== Poly(rC)-binding protein 2 (PCBP2) in Homo sapiens (entries 1 to 252 of 1263) ==

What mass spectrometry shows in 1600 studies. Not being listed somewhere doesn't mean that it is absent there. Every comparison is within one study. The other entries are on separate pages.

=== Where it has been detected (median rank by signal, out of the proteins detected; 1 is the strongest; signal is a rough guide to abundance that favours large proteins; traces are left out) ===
NCI-H660 cells | rank 9 of 9500 (1 study)
neural stem cells | rank 22 of 8400 (2 studies, 18 to 27)
QBI-293 cells | rank 36 of 7000 (1 study)
Merkel cell carcinoma xenograft tumor (Homo sapiens with Mus musculus) | rank 68 of 11000 (1 study)
OPM-2 cells | rank 60 of 8100 (1 study)
Flp-In T-REx 293 cells | rank 66 of 8300 (1 study)
LP-1 cells | rank 71 of 8100 (1 study)
trophectoderm-like cells | rank 74 of 8600 (1 study)
Ewing sarcoma cells | rank 70 of 7300 (1 study)
pluripotent stem cells | rank 62 of 5600 (1 study)
HEK293 Flp-In cells | rank 82 of 8400 (1 study)
iPSC-derived midbrain progenitor cells | rank 74 of 6700 (1 study)
LM3 cells | rank 66 of 5300 (1 study)
MFM223 and MDA-MB-231 cells | rank 79 of 6900 (1 study)
H1299 cells | rank 82 of 7300 (3 studies, 54 to 130)
IMR-32 cells | rank 58 of 3200 (1 study)
cholangiocytes | rank 92 of 7500 (1 study)
Flp-In 293 cells | rank 96 of 7700 (1 study)
mobilized peripheral blood CD34+ cells | rank 100 of 8300 (1 study)
HEL cells | rank 86 of 5500 (1 study)
HEK293A cells | rank 79 of 4400 (1 study)
PSN1 cells | rank 120 of 8900 (1 study)
brain organoids (Homo sapiens with Oropouche virus) | rank 89 of 5200 (1 study)
hESC-derived organoids | rank 110 of 7200 (1 study)
leukemic stem/progenitor cells | rank 110 of 7800 (1 study)
AC16 cells | rank 100 of 6500 (2 studies, 81 to 120)
glioma stem cells | rank 110 of 7000 (3 studies, 93 to 660)
SW1990 cells | rank 120 of 7000 (1 study)
HD-MB03 cells | rank 92 of 4300 (2 studies, 38 to 150)
stem cell-derived islets | rank 99 of 4700 (1 study)
HMC3 cells | rank 130 of 8100 (2 studies, 52 to 210)
induced neurons | rank 120 of 5900 (5 studies, 45 to 950)
SCaBER cells | rank 110 of 5400 (1 study)
SW620 cells | rank 110 of 5000 (6 studies, 87 to 980)
intrahepatic cholangiocarcinoma cell lines | rank 82 of 2700 (1 study)
143B cells | rank 110 of 4500 (1 study)
dentate gyrus | rank 110 of 4900 (1 study)
P12-ICHIKAWA cells | rank 94 of 3300 (1 study)
EA.hy926 cells | rank 150 of 7900 (2 studies, 92 to 200)
KARPAS-45 cells | rank 96 of 3400 (1 study)
HCT-15 cells | rank 130 of 5900 (2 studies, 110 to 150)
astrocytes | rank 100 of 4000 (3 studies, 97 to 1800)
chronic lymphocytic leukemia cells | rank 100 of 3800 (3 studies, 92 to 160)
U251 cells | rank 140 of 6600 (2 studies, 72 to 200)
SK-MEL-239 cells | rank 120 of 4700 (1 study)
iPSC-derived cardiomyocyte differentiation culture | rank 110 of 4400 (1 study)
epithelial cells | rank 92 of 2900 (1 study)
BJ-5ta cells | rank 140 of 6400 (1 study)
MNT-1 cells | rank 130 of 5800 (2 studies, 120 to 150)
HPB-ALL cells | rank 99 of 3200 (1 study)
H441 cells | rank 150 of 7600 (3 studies, 120 to 540)
HMy2.C1R cells | rank 150 of 7700 (1 study)
LNCaP cells | rank 140 of 6000 (7 studies, 23 to 360)
SK-N-BE(2) cells | rank 150 of 6600 (2 studies, 130 to 160)
Huh1 cells | rank 140 of 5900 (2 studies, 110 to 160)
HAP1 cells | rank 150 of 7100 (11 studies, middle half 110 to 530)
CCRF-CEM cells | rank 110 of 3600 (1 study)
LOUCY cells | rank 110 of 3600 (1 study)
MelJuSo cells | rank 130 of 5000 (2 studies, 56 to 210)
HEK293 cells | rank 140 of 5500 (48 studies, middle half 91 to 200)
SK-N-BE(2) cells (Homo sapiens with Human alphaherpesvirus 3) | rank 140 of 5600 (1 study)
NCI-H23 cells | rank 140 of 5400 (2 studies, 130 to 150)
LNCaP AI cells | rank 160 of 6700 (1 study)
22Rv1 cells | rank 140 of 5100 (9 studies, middle half 120 to 600)
K562 cells | rank 150 of 5800 (23 studies, middle half 88 to 290)
cultured breast cell line | rank 170 of 6900 (1 study)
VCaP cells | rank 160 of 6300 (2 studies, 120 to 200)
SK-N-BE(2)-C cells | rank 140 of 4700 (1 study)
Huh7 xenograft tumor (Homo sapiens with Mus musculus) | rank 140 of 4400 (1 study)
A2780 cells | rank 160 of 6100 (4 studies, 49 to 380)
ALL-SIL cells | rank 120 of 3300 (1 study)
H292 cells | rank 85 of 1700 (1 study)
NCH82 cells | rank 110 of 2600 (1 study)
OVCAR-8 cells | rank 160 of 6000 (3 studies, 100 to 430)
iPSC-derived neurons | rank 180 of 6800 (6 studies, 75 to 870)
LX-2 cells | rank 180 of 7300 (2 studies, 160 to 210)
iPSC-derived endothelial cells | rank 180 of 6700 (1 study)
lymphoma cell lines | rank 210 of 9100 (1 study)
gastric cancer cell lines | rank 190 of 7500 (1 study)
brain microvascular endothelial cells | rank 150 of 4900 (5 studies, 100 to 180)
iPSC-derived dopaminergic neurons | rank 210 of 8800 (1 study)
WaGa cells (Homo sapiens with Merkel cell polyomavirus) | rank 140 of 4200 (1 study)
head and neck squamous cell carcinoma tumor | rank 220 of 9200 (1 study)
iPSC-derived cardiac cells | rank 190 of 6800 (1 study)
BE(2)-C cells | rank 170 of 5400 (2 studies, 120 to 210)
colon cancer cells | rank 180 of 6100 (1 study)
DU145 cells | rank 180 of 6200 (2 studies, 170 to 190)
H460 cells | rank 160 of 4800 (2 studies, 100 to 220)
Jurkat cells | rank 180 of 5600 (19 studies, middle half 140 to 380)
HBEC3-KT cells | rank 160 of 4600 (1 study)
MOLM-13 cells | rank 180 of 5800 (3 studies, 93 to 390)
PANC-1 cells | rank 170 of 5300 (9 studies, middle half 160 to 220)
LGG275 astrocytoma cells | rank 170 of 5300 (1 study)
HUVEC-CS cells | rank 180 of 5900 (1 study)
SCC13 cells | rank 160 of 4400 (1 study)
A375R cells | rank 180 of 5600 (1 study)
lung adenocarcinoma | rank 170 of 4800 (2 studies, 97 to 240)
LS174T cells | rank 170 of 4700 (2 studies, 97 to 240)
NCI-H1650 cells | rank 140 of 3300 (1 study)
NT2 cells | rank 190 of 6100 (2 studies, 170 to 220)
T-REx-293 cells | rank 210 of 7100 (2 studies, 140 to 280)
Huh-7 Lunet cells | rank 130 of 2700 (1 study)
EBC-1 cells | rank 180 of 5000 (2 studies, 130 to 220)
MOLT-16 cells | rank 150 of 3400 (1 study)
lentoid bodies | rank 240 of 8700 (1 study)
prostate cancer cells | rank 170 of 4500 (4 studies, 24 to 680)
OCI-AML3 cells | rank 180 of 5100 (2 studies, 120 to 240)
AGS cells | rank 190 of 5300 (3 studies, 89 to 280)
MV4-11 cells | rank 210 of 6700 (5 studies, 130 to 370)
NT2-D1 cells | rank 180 of 4800 (1 study)
A375 cells | rank 200 of 5500 (15 studies, middle half 150 to 240)
SUP-T1 cells | rank 140 of 2700 (2 studies, 100 to 170)
hematopoietic stem cells | rank 160 of 3500 (1 study)
adipose-derived stem cells | rank 150 of 3100 (1 study)
HSB-2 cells | rank 150 of 3300 (1 study)
cortical plate | rank 140 of 2600 (1 study)
HEK293T cells | rank 190 of 5100 (48 studies, middle half 90 to 260)
SCC61 cells | rank 160 of 3300 (1 study)
SW480 cells | rank 220 of 6500 (7 studies, 95 to 1300)
SKOV3-IP1 cells | rank 220 of 6300 (1 study)
JSQ-3 cells | rank 160 of 3300 (1 study)
HFE145 cells | rank 130 of 2400 (1 study)
COR-L24 cells | rank 260 of 8500 (1 study)
JHOC-5 cells | rank 230 of 6900 (2 studies, 110 to 350)
hTERT-BJ-5ta fibroblasts | rank 130 of 2300 (1 study)
SH-SY5Y cells | rank 230 of 7100 (16 studies, middle half 120 to 440)
neural stem cell spheroids | rank 140 of 2600 (1 study)
H4 neuroglioma cells | rank 170 of 3500 (1 study)
medulloblastoma | rank 250 of 7700 (2 studies, 180 to 310)
PNT1A cells | rank 210 of 5300 (1 study)
endometrium | rank 180 of 4000 (1 study)
ovarian tumor | rank 250 of 7300 (3 studies, 210 to 310)
SK-MEL-2 cells | rank 230 of 6600 (1 study)
RCC4 cells | rank 230 of 6300 (1 study)
kidney organoids | rank 180 of 3800 (2 studies, 110 to 250)
Huh7 cells | rank 230 of 6500 (14 studies, middle half 180 to 410)
PEER cells | rank 170 of 3400 (1 study)
induced pluripotent stem cells | rank 240 of 7000 (20 studies, middle half 120 to 380)
RPMI-8226 cells | rank 200 of 4900 (3 studies, 110 to 750)
HT-1080 cells | rank 200 of 4600 (4 studies, 160 to 580)
ERα-CALUX cells | rank 200 of 4700 (1 study)
B cells | rank 160 of 2900 (3 studies, 73 to 430)
OV81.2 cells | rank 250 of 7200 (1 study)
teratoma | rank 170 of 3400 (1 study)
skin organoid epidermis | rank 250 of 7100 (1 study)
SNU-387 cells | rank 240 of 6300 (2 studies, 220 to 250)
A549 cells (Homo sapiens with Influenza B virus) | rank 220 of 5300 (1 study)
HT-29 cells | rank 250 of 7100 (6 studies, 100 to 650)
EGI-1 cells | rank 230 of 5800 (1 study)
PeTa cells | rank 180 of 3700 (1 study)
GP2d cells | rank 240 of 6200 (1 study)
organotypic epidermis | rank 250 of 6700 (1 study)
oral squamous cell carcinoma | rank 210 of 4600 (1 study)
NCI-H2030 cells | rank 230 of 5600 (2 studies, 140 to 320)
MIA PaCa-2 cells | rank 220 of 5000 (12 studies, middle half 170 to 350)
SK-MEL-147 cells | rank 280 of 8000 (1 study)
HSC-6 cells | rank 180 of 3200 (1 study)
ML-2 cells | rank 240 of 5800 (1 study)
bone marrow mesenchymal progenitor cells | rank 180 of 3500 (1 study)
patient-derived glioblastoma cells | rank 200 of 4100 (1 study)
DLD-1 cells | rank 200 of 4200 (8 studies, middle half 170 to 330)
SQ20B cells | rank 180 of 3200 (1 study)
SUIT-2 cells | rank 150 of 2300 (2 studies)
ventricular zone | rank 160 of 2600 (1 study)
ES-2 cells | rank 220 of 4800 (1 study)
fibroblasts | rank 240 of 5700 (6 studies, 150 to 2100)
T24 cells | rank 170 of 3000 (3 studies, 140 to 490)
RD cells | rank 280 of 7700 (2 studies, 190 to 360)
OECM-1 cells | rank 260 of 6700 (1 study)
MUTZ-3 cells | rank 210 of 4200 (1 study)
H4 cells | rank 230 of 5100 (1 study)
NCI-H1975 cells | rank 240 of 5500 (2 studies, 170 to 300)
ReN-derived astrocytes | rank 160 of 2300 (1 study)
T cells | rank 200 of 3700 (7 studies, 82 to 480)
CD8+ CAR-T cells | rank 260 of 6400 (1 study)
KM12SM cells | rank 270 of 6700 (1 study)
GAMG cells | rank 270 of 6600 (1 study)
LS180 cells | rank 340 of 11000 (1 study)
HK-2 cells | rank 230 of 4600 (2 studies, 73 to 380)
BLM cells | rank 300 of 7700 (1 study)
ChiPS4 cells | rank 210 of 3900 (1 study)
naive pluripotent stem cells | rank 220 of 4300 (1 study)
PC-3 cells | rank 240 of 4900 (8 studies, middle half 160 to 540)
colorectal adenoma | rank 250 of 5200 (2 studies, 150 to 340)
peripheral blood leukocytes | rank 220 of 4100 (1 study)
H1975 cells | rank 190 of 3000 (1 study)
rectal cancer | rank 220 of 4000 (1 study)
RS4;11 cells | rank 260 of 5800 (1 study)
imBMEP-A cells | rank 200 of 3500 (1 study)
KM12C cells | rank 290 of 6800 (1 study)
T47D cells | rank 230 of 4300 (8 studies, middle half 160 to 430)
A549-ACE2 cells (Homo sapiens with Severe acute respiratory syndrome-related coronavirus) | rank 270 of 5700 (1 study)
pheochromocytoma cells | rank 210 of 3600 (1 study)
MCF-7 cells | rank 230 of 4200 (34 studies, middle half 160 to 310)
C-33 A cells | rank 130 of 1400 (1 study)
frontal lobe | rank 200 of 3000 (1 study)
patient-derived tumoroids | rank 290 of 6600 (1 study)
colorectal tumor | rank 230 of 4000 (5 studies, 160 to 540)
diffuse intrinsic pontine glioma cells | rank 180 of 2600 (1 study)
Ramos cells | rank 240 of 4500 (5 studies, 160 to 1100)
HepG2 cells | rank 280 of 5800 (19 studies, middle half 210 to 490)
SET-2 cells | rank 280 of 5900 (1 study)
A549-ACE2 cells | rank 270 of 5700 (3 studies, 270 to 3200)
A549-ACE2 cells (Homo sapiens with Severe acute respiratory syndrome coronavirus 2) | rank 270 of 5700 (3 studies, 260 to 2900)
medulloblastoma tumor | rank 330 of 8300 (1 study)
UT-7 cells | rank 280 of 5900 (1 study)
BEAS-2B cells | rank 180 of 2500 (3 studies, 76 to 220)
NIH:OVCAR-3 cells | rank 260 of 4900 (1 study)
LN-18 cells | rank 170 of 2300 (1 study)
WPMY-1 cells | rank 200 of 3100 (1 study)
Burkitt lymphoma tumor | rank 260 of 4900 (1 study)
cardiac endothelial cells | rank 340 of 8400 (1 study)
SU-DIPGXIII cells | rank 190 of 2600 (1 study)
HEL92.1.7 cells | rank 280 of 5800 (1 study)
OVCAR-3 cells | rank 320 of 7300 (3 studies, 230 to 410)
skin fibroblasts | rank 230 of 3800 (9 studies, middle half 170 to 380)
endothelial colony forming cells | rank 340 of 8300 (1 study)
OCI-AML5 cells | rank 290 of 5900 (1 study)
H226 cells | rank 210 of 3100 (1 study)
brain endothelial cells | rank 350 of 8500 (1 study)
SW1463 cells | rank 350 of 8600 (1 study)
SIG-M5 cells | rank 290 of 5800 (1 study)
adrenal gland | rank 300 of 6300 (3 studies, 300 to 380)
KYSE-270 cells | rank 350 of 8300 (1 study)
MKN45 cells | rank 190 of 2400 (1 study)
HEK293T cells (Homo sapiens with Severe acute respiratory syndrome coronavirus 2) | rank 280 of 5200 (1 study)
H9 embryonic stem cells | rank 260 of 4600 (1 study)
OCI-AML2 cells | rank 300 of 6100 (1 study)
tonsil | rank 230 of 3600 (2 studies, 230 to 240)
THP-1 cells (Homo sapiens with Semliki Forest virus) | rank 270 of 4900 (1 study)
MEG-01 cells | rank 340 of 7300 (2 studies, 280 to 400)
WM239A cells | rank 330 of 7200 (1 study)
HCT116 cells | rank 290 of 5400 (32 studies, middle half 190 to 410)
liver metastasis | rank 330 of 7000 (1 study)
CuFi-5 cells | rank 240 of 3700 (1 study)
liver endothelial cells | rank 360 of 8400 (1 study)
EOL-1 cells | rank 300 of 5900 (1 study)
2102Ep cells | rank 220 of 3200 (1 study)
A549 cells (Homo sapiens with Severe acute respiratory syndrome coronavirus 2) | rank 260 of 4100 (4 studies, 210 to 440)
HCC827 cells | rank 270 of 4500 (2 studies, 170 to 370)
skin tumor | rank 240 of 3500 (2 studies, 220 to 250)
NCI-H838 cells | rank 230 of 3100 (1 study)
kidney endothelial cells | rank 380 of 8500 (1 study)
blood outgrowth endothelial cells | rank 370 of 8300 (1 study)
cultured adipocytes | rank 320 of 6000 (1 study)
HUVEC | rank 320 of 6300 (6 studies, 180 to 660)
MKL-1 cells (Homo sapiens with Merkel cell polyomavirus) | rank 260 of 3900 (1 study)
Panc 10.05 cells | rank 300 of 5500 (1 study)
KGN cells | rank 260 of 4100 (3 studies, 240 to 400)
SD-1 cells | rank 310 of 5700 (1 study)
PLB-985 cells | rank 320 of 5900 (1 study)
U-87 MG cells | rank 310 of 5700 (2 studies, 150 to 470)